Arabidopsis thaliana ASCH domain-containing protein (At3g03320)

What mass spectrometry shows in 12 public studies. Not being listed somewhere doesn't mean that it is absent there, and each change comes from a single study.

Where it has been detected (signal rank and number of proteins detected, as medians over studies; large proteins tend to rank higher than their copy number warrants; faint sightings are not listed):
- seed [no. 1200 of 4600 (2 studies, 660 to 1700)]
- dry seed [no. 1300 of 2800 (1 study)]
- root [no. 3000 of 7600 (3 studies, 2100 to 4900)]
- seedling [no. 2700 of 6100 (3 studies, 1900 to 3900)]
- whole plant [no. 3800 of 7700 (2 studies, 1700 to 5800)]

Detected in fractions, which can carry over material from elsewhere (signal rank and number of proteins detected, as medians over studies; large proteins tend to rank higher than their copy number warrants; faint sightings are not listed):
- seed, monosomes [no. 880 of 6300 (1 study)]
- seed, polysomes [no. 1100 of 6400 (1 study)]

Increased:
- seeds of Arabidopsis thaliana accession Cvi-0 vs seeds of Arabidopsis thaliana accession Col-0 | Cvi-0 vs Col-0, imbibed seeds, polysomal fraction | 3.8× (n=3)
- Arabidopsis thaliana plants | carbon starvation vs control with carbon, in atg7 knockout | 2.5× (n=4)
- Arabidopsis thaliana plants | carbon starvation vs control with carbon, in atg8 nine-gene mutant | 2.1× (n=4)

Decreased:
- seeds of Arabidopsis thaliana accession Col-0 | imbibed (48 h) vs freshly harvested seeds, polysomal fraction | 3.5× (n=3)
- seeds of Arabidopsis thaliana accession Cvi-0 | imbibed (48 h) vs after-ripened seeds, monosomal fraction | 1.6× (n=3)
- whole seedlings of Arabidopsis thaliana Col-0 grown 3 days in the dark | 48 h white light vs 0 h (etiolated) | 1.8× (n=3)
- whole seedlings of Arabidopsis thaliana Col-0 grown 3 days in the dark | 72 h white light vs 0 h (etiolated) | 2.4× (n=3)
- whole seedlings of Arabidopsis thaliana Col-0 grown 3 days in the dark | 96 h white light vs 0 h (etiolated) | 2.6× (n=3)
- Arabidopsis thaliana plants | nitrogen starvation vs control with nitrogen, in atg7 knockout | 1.7× (n=4)